Title: At1g60690 – Probable aldo-keto reductase 3 in Arabidopsis thaliana

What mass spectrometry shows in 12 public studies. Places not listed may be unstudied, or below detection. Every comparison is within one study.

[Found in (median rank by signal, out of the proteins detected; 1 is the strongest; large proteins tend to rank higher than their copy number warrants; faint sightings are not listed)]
- cell suspension culture: rank 1000 of 4800 (1 study)
- cultured cells: rank 1200 of 3500 (1 study)
- leaf: rank 1700 of 3300 (2 studies, 1100 to 2200)
- seed: rank 3500 of 7800 (1 study)
- seedling: rank 3700 of 6100 (3 studies, 2400 to 4400)
- whole plant: rank 5700 of 10000 (1 study)

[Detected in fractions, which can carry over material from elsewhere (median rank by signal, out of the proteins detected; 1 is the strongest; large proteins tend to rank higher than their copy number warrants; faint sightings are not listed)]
- cell suspension culture, soluble fraction: rank 990 of 6000 (1 study)
- seed, monosomes: rank 1500 of 5900 (1 study)

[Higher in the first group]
- seeds of Arabidopsis thaliana accession Cvi-0; imbibed (48 h) vs after-ripened seeds, monosomal fraction: 2.1× (n=3)
- seeds of Arabidopsis thaliana accession Cvi-0 vs seeds of Arabidopsis thaliana accession Col-0; Cvi-0 vs Col-0, imbibed seeds, monosomal fraction: 5.7× (n=3)
- seeds of Arabidopsis thaliana accession Cvi-0 vs seeds of Arabidopsis thaliana accession Col-0; Cvi-0 vs Col-0, imbibed seeds, polysomal fraction: 3.5× (n=3)
- 6-day-old Arabidopsis thaliana Col-0 seedlings; lincomycin vs untreated, in Col-0: 6.1× (n=3)

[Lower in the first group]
- Arabidopsis thaliana suspension cell cultures; phosphate vs phosphate-starved: 3× (n=4)
- Arabidopsis thaliana suspension cell cultures; phosphite vs phosphate-starved: 2.6× (n=4)